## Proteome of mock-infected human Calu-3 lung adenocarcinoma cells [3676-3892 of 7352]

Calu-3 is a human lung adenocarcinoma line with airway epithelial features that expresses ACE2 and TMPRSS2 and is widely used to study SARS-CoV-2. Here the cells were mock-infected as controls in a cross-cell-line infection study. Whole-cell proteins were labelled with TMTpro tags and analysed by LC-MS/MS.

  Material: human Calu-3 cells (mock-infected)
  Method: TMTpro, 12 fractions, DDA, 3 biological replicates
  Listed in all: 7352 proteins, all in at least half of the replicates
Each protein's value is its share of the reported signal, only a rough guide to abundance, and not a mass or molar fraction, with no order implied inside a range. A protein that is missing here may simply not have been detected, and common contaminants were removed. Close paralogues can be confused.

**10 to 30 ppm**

  AASDHPPT
  ABCC4
  ABHD14B
  ACAP2
  ADO
  ALAS1
  ALG6
  ALG9
  AMACR
  AMFR
  ARHGAP35
  ARL2
  ATG16L1
  ATP11A
  ATP6V1D
  B4GALT1
  BABAM2
  BAG3
  BICC1
  BLTP3A
  CAPN5
  CAVIN1
  CC2D1B
  CCDC12
  CCPG1
  CDC123
  CEP43
  CHCHD1
  CHEK1
  CHMP1B
  CHTF18
  CIB1
  CLCN3
  CLIP2
  CNOT3
  COBL
  COL6A1
  COMMD2
  CREG1
  CRIP2
  DCTD
  DDR1
  DDX31
  DDX49
  DLG3
  DNAJC16
  DNMT3A
  DPP9
  ECD
  EHBP1
  EPS15
  EXOC8
  FAM114A2
  FBXL20
  FCHO2
  FGD4
  FNBP4
  FUNDC1
  FXR2
  GATA6
  GGA1
  GLE1
  GNA12
  GNG12
  GOLGA7
  GPC1
  GPR89B
  GPX1
  GPX4
  GRIPAP1
  GSDMD
  GSE1
  GTF2H1
  HLA-B
  HMGN5
  HMOX1
  ICMT
  INTS14
  IRF2BP1
  IRF3
  IRGQ
  ISCA2
  ISG20L2
  ITFG1
  ITPA
  KIF21A
  LARP7
  LDAH
  LLGL1
  LYPLAL1
  MACC1
  MAN2C1
  MAPRE2
  MAZ
  MBLAC2
  MEAF6
  MED15
  MED24
  METTL13
  METTL14
  METTL9
  MICA
  MMGT1
  MOSPD2
  MRPL54
  MSH3
  MTCL1
  MTMR12
  NAT14
  NCAPD3
  NCK1
  NFATC2IP
  NFRKB
  NOA1
  NOM1
  NRCAM
  NUDCD2
  NUDT19
  NVL
  OCRL
  ORC5
  PAK1
  PAXBP1
  PDZD11
  PKN2
  PLA2G4A
  POGLUT2
  PPM1H
  PQBP1
  PRIM2
  PRPSAP1
  PRRC2B
  PRSS23
  PSMB9
  PSMD10
  PSMG1
  QPCTL
  QRICH1
  RAB39A
  RABGAP1
  RCOR2
  REPS1
  RFT1
  RHOC
  RMND1
  ROR1
  RPIA
  RPS19BP1
  RPS6KA4
  SAP130
  SCO2
  SDC4
  SEC24B
  SELENOT
  SERF2
  SERINC5
  SETD2
  SF3B5
  SGPP1
  SH3GLB1
  SIL1
  SIRPA
  SLC16A3
  SLC1A1
  SLC27A1
  SMAP1
  SMC6
  SMN1
  SMTN
  SMYD2
  SNAP29
  SRBD1
  SUPT4H1
  TACC2
  TDRD7
  TERF2
  TERF2IP
  TIGAR
  TIMP1
  TMC4
  TMEM209
  TMEM222
  TMEM223
  TMEM62
  TMEM65
  TMEM87A
  TMSB10
  TNRC6B
  TOM1
  TOR3A
  TP53
  TRIM27
  TSPAN14
  TSPYL1
  TTN
  UBE2C
  UBR2
  UROD
  USP13
  VKORC1
  VPS16
  VPS26B
  VPS33A
  VPS36
  VPS51
  WASL
  WDR77
  WNK1
  YEATS4
  YIF1A
  ZC3H7A
  ZDHHC5
  ZMYND11
  ZNF592
  ZNF787
  ZNFX1
  ZNRD2